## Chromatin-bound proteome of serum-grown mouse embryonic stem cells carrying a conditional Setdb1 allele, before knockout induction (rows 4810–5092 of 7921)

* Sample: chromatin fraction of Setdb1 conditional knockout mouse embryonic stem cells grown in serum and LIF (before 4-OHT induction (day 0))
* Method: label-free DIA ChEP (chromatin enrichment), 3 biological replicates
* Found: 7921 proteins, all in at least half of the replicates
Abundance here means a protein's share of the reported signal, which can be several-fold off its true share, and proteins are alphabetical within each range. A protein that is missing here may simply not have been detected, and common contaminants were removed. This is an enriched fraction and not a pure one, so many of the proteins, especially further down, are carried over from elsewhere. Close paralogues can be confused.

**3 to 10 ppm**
* Anapc10
* Bag3 [annotated in: nucleus and cytoplasm]
* Bag5
* Cc2d2a [annotated in: cytoplasm and cytoskeleton]
* Cdkal1 [annotated in: endoplasmic reticulum]
* Cfap20dc
* Ciao1 [annotated in: cytoplasm]
* Dedd [annotated in: cytoplasm and nucleus]
* Dmtf1 [annotated in: nucleus]
* Dynlt1 [annotated in: Golgi and cytoplasm]
* Eif2b2 [annotated in: cytoplasm and cytosol]
* Eif4e2 [annotated in: cytoplasm and p-body]
* Ell3 [annotated in: nucleus]
* Elmo1 [annotated in: cytoplasm and cell membrane]
* Esrp2 [annotated in: nucleus]
* Fads2 [annotated in: endoplasmic reticulum]
* Fam83d [annotated in: cytoplasm and cytoskeleton]
* Foxj2 [annotated in: nucleus]
* Gcat [annotated in: mitochondrion and nucleus]
* Gfm2 [annotated in: mitochondrion]
* Gm7298
* Gnb2 [annotated in: cytoplasm and perinuclear region]
* Gripap1 [annotated in: early endosome membrane and recycling endosome membrane]
* Kctd18
* Klhl42 [annotated in: cytoplasm and cytoskeleton]
* Med10 [annotated in: nucleus]
* Mns1 [annotated in: nucleus and cytoplasm]
* Mrpl37 [annotated in: mitochondrion]
* Mtmr3 [annotated in: cytoplasm and cytosol]
* Ndor1 [annotated in: cytoplasm and perinuclear region]
* Nexmif [annotated in: nucleus and cytoplasm]
* Nova1 [annotated in: nucleus]
* Npl [annotated in: cytoplasm]
* Nr4a1 [annotated in: nucleus and cytoplasm]
* Ntan1 [annotated in: cytoplasm]
* Ntpcr
* Nup62cl
* Ovol2 [annotated in: nucleus]
* Pmpca [annotated in: mitochondrion]
* Ppfia1
* Rap2c [annotated in: cytoplasm and recycling endosome membrane]
* Rbak [annotated in: nucleus]
* Ripk3 [annotated in: cytoplasm and cytosol]
* Rmnd5a [annotated in: nucleus and nucleoplasm]
* Scd1 [annotated in: endoplasmic reticulum and microsome membrane]
* Sec23a [annotated in: cytoplasmic vesicle and copii-coated vesicle membrane]
* Snap23 [annotated in: cell membrane and synapse]
* Spag9 [annotated in: cytoplasm and perinuclear region]
* Src [annotated in: cell membrane and mitochondrion]
* Ss18l2
* Stk25 [annotated in: cytoplasm and Golgi]
* Stx5 [annotated in: endoplasmic reticulum and Golgi]
* Tarbp2 [annotated in: cytoplasm and perinuclear region]
* Tbc1d22a
* Tcf7
* Tns1 [annotated in: cell surface and cell junction]
* Ttc21b [annotated in: cytoplasm and cytoskeleton]
* Usp38 [annotated in: cytoplasm and nucleus]
* Zfpl1 [annotated in: Golgi]
* Znf526 [annotated in: nucleus]
* Znf750 [annotated in: nucleus]

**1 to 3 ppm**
* Aars2 [annotated in: mitochondrion]
* Abhd6 [annotated in: late endosome membrane and lysosome]
* Acadl [annotated in: mitochondrion]
* Acyp2
* Afg3l2 [annotated in: mitochondrion]
* Agfg2
* Agpat2 [annotated in: endoplasmic reticulum]
* Agps [annotated in: peroxisome]
* Ankmy2 [annotated in: cell projection and cilium]
* Arhgef3 [annotated in: cytoplasm]
* Arhgef40 [annotated in: cytoplasm]
* Atg101 [annotated in: cytoplasm and preautophagosomal structure]
* Atp11a [annotated in: cell membrane and early endosome]
* Atp6v1g1 [annotated in: apical cell membrane]
* Avl9 [annotated in: recycling endosome and membrane]
* Babam1 [annotated in: cytoplasm and nucleus]
* Blmh [annotated in: cytoplasm and cytoplasmic granule]
* Brk1 [annotated in: cytoplasm and cytoskeleton]
* C3 [annotated in: secreted and cell surface]
* Cacul1
* Ccdc85c
* Cdk17
* Cdk5rap3 [annotated in: endoplasmic reticulum and cytoplasm]
* Celf2 [annotated in: nucleus and cytoplasm]
* Cers4 [annotated in: endoplasmic reticulum]
* Chmp4c [annotated in: cytoplasm and cytosol]
* Clpp [annotated in: mitochondrion]
* Cog7
* Col18a1 [annotated in: secreted and extracellular space]
* Col1a2 [annotated in: secreted and extracellular space]
* Commd2 [annotated in: cytoplasm]
* Cpap [annotated in: cytoplasm and cytoskeleton]
* Dab2ip
* Dars2 [annotated in: mitochondrion]
* Dcaf15
* Dclk2 [annotated in: cytoplasm and cytoskeleton]
* Dctn4 [annotated in: cytoplasm and cytoskeleton]
* Ddx19b
* Dlg3
* Dnajc11 [annotated in: mitochondrion]
* Dnajc3 [annotated in: endoplasmic reticulum]
* Dock11
* Dock9
* Duxbl1
* E2f8 [annotated in: nucleus]
* Eola1
* Eras [annotated in: cell membrane]
* Eri2
* Ero1a [annotated in: endoplasmic reticulum and Golgi]
* Espl1 [annotated in: cytoplasm and nucleus]
* Fam184b
* Fancg [annotated in: nucleus]
* Fbxl3 [annotated in: nucleus and cytoplasm]
* Fcsk
* Fem1b [annotated in: cytoplasm and nucleus]
* Frmd8 [annotated in: cytoplasm and cytosol]
* Ftsj1 [annotated in: cytoplasm and nucleus]
* Gak [annotated in: cytoplasm and perinuclear region]
* Gbe1
* Gdf3 [annotated in: secreted and cytoplasm]
* Get4 [annotated in: cytoplasm and cytosol]
* Gfap [annotated in: cytoplasm]
* Glmn
* Gls [annotated in: mitochondrion and cytoplasm]
* Gm15091
* Gmcl1 [annotated in: nucleus]
* Gne [annotated in: cytoplasm and cytosol]
* Golga2 [annotated in: Golgi and endoplasmic reticulum]
* Golph3 [annotated in: Golgi and mitochondrion]
* Gsdmd [annotated in: cytoplasm and cytosol]
* Hgs [annotated in: cytoplasm and early endosome membrane]
* Hk1 [annotated in: mitochondrion and cytoplasm]
* Hmgcl [annotated in: mitochondrion and peroxisome]
* Hmgcr [annotated in: endoplasmic reticulum and peroxisome]
* Hmgxb3
* Homer3 [annotated in: cytoplasm and postsynaptic density]
* Ifitm3 [annotated in: cell membrane and late endosome membrane]
* Inip [annotated in: nucleus]
* Ipo13 [annotated in: cytoplasm and nucleus]
* Isoc1
* Kidins220
* Kif3a [annotated in: cytoplasm and cytoskeleton]
* Klc1
* Klc3 [annotated in: cytoplasm and cytoskeleton]
* Klhl20 [annotated in: cytoplasm and perinuclear region]
* Kyat3
* Lamtor1 [annotated in: lysosome and late endosome membrane]
* Ldah [annotated in: lipid droplet and endoplasmic reticulum]
* Lpcat3 [annotated in: endoplasmic reticulum]
* Lrrc41
* Ltn1 [annotated in: cytoplasm and cytosol]
* Madd
* Maged1 [annotated in: nucleus and cytoplasm]
* Map3k4 [annotated in: cytoplasm and perinuclear region]
* Map4k1
* Me2 [annotated in: mitochondrion]
* Med31 [annotated in: nucleus]
* Mesd [annotated in: endoplasmic reticulum]
* Mindy3 [annotated in: nucleus]
* Mllt6
* Mmadhc [annotated in: cytoplasm and mitochondrion]
* Mrpl19 [annotated in: mitochondrion]
* Mrpl38 [annotated in: mitochondrion]
* Mrpl4 [annotated in: mitochondrion]
* Mrps10
* Mrps18b [annotated in: mitochondrion]
* Mrps34 [annotated in: mitochondrion]
* Mrps5 [annotated in: mitochondrion]
* Msra [annotated in: mitochondrion and cytoplasm]
* Mtmr2 [annotated in: cytoplasm and early endosome membrane]
* Mycbp2 [annotated in: nucleus and cell projection]
* Nck2 [annotated in: cytoplasm and endoplasmic reticulum]
* Ndel1 [annotated in: cytoplasm and cytoskeleton]
* Ndufa10 [annotated in: mitochondrion]
* Nqo1 [annotated in: cytoplasm and cytosol]
* Nr2c1 [annotated in: nucleus and pml body]
* Nudt1 [annotated in: cytoplasm and nucleus]
* Os9 [annotated in: endoplasmic reticulum]
* Osbpl9 [annotated in: late endosome membrane and Golgi]
* Paip1
* Pak1
* Pcmtd1 [annotated in: cytoplasm and membrane]
* Pcyox1l [annotated in: secreted]
* Pgam5 [annotated in: mitochondrion]
* Pgghg
* Pih1d1 [annotated in: nucleus]
* Pik3cb [annotated in: cytoplasm and nucleus]
* Pik3r1
* Pkp3 [annotated in: nucleus and cell junction]
* Pop5 [annotated in: nucleus and nucleolus]
* Pou4f2 [annotated in: nucleus and cytoplasm]
* Ppcs
* Ppp1r14b [annotated in: cytoplasm]
* Prorsd1
* Ptcd3 [annotated in: mitochondrion]
* Ptdss2 [annotated in: endoplasmic reticulum and membrane]
* Ptpn14 [annotated in: cytoplasm and cytoskeleton]
* Pttg1 [annotated in: cytoplasm and nucleus]
* Purb [annotated in: nucleus]
* Pyroxd1 [annotated in: nucleus and cytoplasm]
* Rabep2 [annotated in: cytoplasm and early endosome]
* Rabggtb
* Rabl6 [annotated in: nucleus and cytoplasm]
* Rad51c [annotated in: nucleus and cytoplasm]
* Rchy1 [annotated in: nucleus and cytoplasm]
* Rcn1 [annotated in: endoplasmic reticulum]
* Relb [annotated in: nucleus and cytoplasm]
* Reps1 [annotated in: membrane and clathrin-coated pit]
* Rhog [annotated in: cell membrane]
* Rilpl1 [annotated in: cytoplasm and cytosol]
* Rnf14 [annotated in: cytoplasm and nucleus]
* Rnf214
* Rpe
* Rtn4 [annotated in: endoplasmic reticulum and cell membrane]
* Sh3d19 [annotated in: cytoplasm]
* Sipa1l3 [annotated in: apical cell membrane]
* Ski
* Snap47 [annotated in: endomembrane system and cytoplasm]
* Spats2 [annotated in: cytoplasm]
* Spg21 [annotated in: cytoplasm]
* Stim1 [annotated in: cell membrane and endoplasmic reticulum]
* Stk26 [annotated in: cytoplasm and Golgi]
* Stk3 [annotated in: cytoplasm and nucleus]
* Stra8 [annotated in: cytoplasm and nucleus]
* Strip1 [annotated in: cytoplasm]
* Styx [annotated in: nucleus and cytoplasm]
* Supt3
* Tdg [annotated in: nucleus]
* Tesk2 [annotated in: nucleus]
* Thap1 [annotated in: nucleus and nucleoplasm]
* Timm50 [annotated in: mitochondrion]
* Tle1
* Tm9sf4 [annotated in: membrane and Golgi]
* Tmed10 [annotated in: endoplasmic reticulum and Golgi]
* Tmem43 [annotated in: endoplasmic reticulum and nucleus]
* Tollip [annotated in: cytoplasm and endosome]
* Tomm20 [annotated in: mitochondrion]
* Tpmt [annotated in: cytoplasm]
* Traf7 [annotated in: cytoplasmic vesicle and cytoplasm]
* Trappc2l [annotated in: cytoplasm and perinuclear region]
* Trim13 [annotated in: endoplasmic reticulum]
* Trmt11
* Trp53rkb
* Tubal3 [annotated in: cytoplasm and cytoskeleton]
* Tubgcp6 [annotated in: cytoplasm and cytoskeleton]
* Uap1 [annotated in: cytoplasm and cytosol]
* Ubqln2 [annotated in: cytoplasm and nucleus]
* Uckl1 [annotated in: cytoplasm and nucleus]
* Uros [annotated in: cytoplasm and cytosol]
* Usp54
* Uxt [annotated in: cytoplasm and nucleus]
* Vps26a [annotated in: cytoplasm and endosome membrane]
* Vps28 [annotated in: cell membrane and late endosome membrane]
* Vps35l [annotated in: membrane and endosome]
* Vrtn [annotated in: nucleus]
* Wdr37 [annotated in: cytoplasm and nucleus]
* Wrap73 [annotated in: cytoplasm and cytoskeleton]
* Zbtb43
* Zbtb7a [annotated in: nucleus]
* Zc3h15 [annotated in: cytoplasm and nucleus]
* Zcrb1 [annotated in: nucleus and nucleoplasm]
* Zfhx2 [annotated in: nucleus]
* Zfp119b
* Zfp324
* Zfp397
* Zfp60
* Zfp868
* Zfp90 [annotated in: nucleus]
* Zfp933
* Zfp934
* Zfp940
* Zfp942
* Zfp992
* Zftraf1 [annotated in: cytoplasm and perinuclear region]
* Zkscan1 [annotated in: nucleus]
* Znf330 [annotated in: nucleus and nucleolus]
* Znf382 [annotated in: nucleus]
* Znf414 [annotated in: nucleus]
* Znf580 [annotated in: nucleus]
* Znf76 [annotated in: nucleus]
* Zswim9
* Zxdc [annotated in: nucleus]